== Escherichia coli ycbZ (Putative Lon protease homolog) [P75867] ==

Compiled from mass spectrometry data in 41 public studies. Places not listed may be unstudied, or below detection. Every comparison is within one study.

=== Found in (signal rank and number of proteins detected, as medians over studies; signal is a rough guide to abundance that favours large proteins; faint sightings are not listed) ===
- cultured cells (Escherichia coli with Escherichia virus T7)	rank 740 of 2700 (1 study)
- cultured cells (Escherichia coli with Escherichia phage hildybeyeler)	rank 1100 of 2400 (1 study)
- cultured cells	rank 1000 of 2000 (31 studies, middle half 790 to 1400)
- biofilm	rank 1400 of 2100 (2 studies, 1100 to 1700)

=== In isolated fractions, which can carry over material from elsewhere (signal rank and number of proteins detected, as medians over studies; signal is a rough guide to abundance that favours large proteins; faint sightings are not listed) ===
- cultured cells, membrane vesicles, gradient fraction 4	rank 180 of 2000 (1 study)
- cultured cells, membrane vesicles, gradient fraction 3	rank 180 of 1600 (1 study)
- cultured cells, membrane vesicles, gradient fraction 2	rank 140 of 760 (1 study)
- cultured cells, membrane vesicles, gradient fraction 5	rank 220 of 2000 (1 study)
- cultured cells, 30S ribosomal particles	rank 200 of 1000 (1 study)
- cultured cells, membranes	rank 300 of 2000 (1 study)
- cultured cells, membrane vesicles, gradient fraction 6	rank 320 of 2000 (1 study)
- cultured cells, 40S particles	rank 250 of 1000 (1 study)
- cultured cells, 50S ribosomal particles	rank 250 of 860 (1 study)
- cultured cells, membrane vesicles, gradient fraction 7	rank 440 of 2000 (1 study)
- cultured cells, membrane vesicles, gradient fraction 8	rank 570 of 2000 (1 study)
- cultured cells, protein aggregates	rank 670 of 2400 (1 study)

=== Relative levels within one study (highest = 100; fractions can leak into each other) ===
- fractions of cultured cells: membrane vesicles, gradient fraction 4 100, membrane vesicles, gradient fraction 3 90, membrane vesicles, gradient fraction 5 80, membrane vesicles, gradient fraction 2 73, down to membrane vesicles 23

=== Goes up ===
- Escherichia coli W3110 Δrha cells carrying a rhamnose-inducible expression vector, grown in LB; periplasmic hGH production (Hbp signal peptide) vs empty vector: 2.1-fold (n=3)
- Escherichia coli K-12 cells growing in LB; 90 min outgrowth vs stationary phase (0 min): 1.9-fold (n=2)
- Escherichia coli K-12 MG1655 cultures; 5x rnpA49 amplification vs rnpA49 parent, both at 40 C: 1.4-fold (n=2)

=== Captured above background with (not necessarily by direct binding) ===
- TALON pull-downs of membrane extracts from Escherichia coli BL21 cells overexpressing SecYEG; His-tagged SecYEG pull-down vs untagged SecYEG control, without cross-linking: 33-fold (n=4)
- anti-FLAG pull-downs from formaldehyde-crosslinked Escherichia coli MG1655 cultures; RpoC-3xFLAG pull-down vs no-FLAG control pull-down: 9.9-fold (n=3)

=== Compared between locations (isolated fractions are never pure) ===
- Escherichia coli K-12 MG1655 cells grown in LB to early stationary phase; Tris/Triton X-100-soluble fraction vs Tris-soluble fraction: quantified only in Triton-soluble (n=3)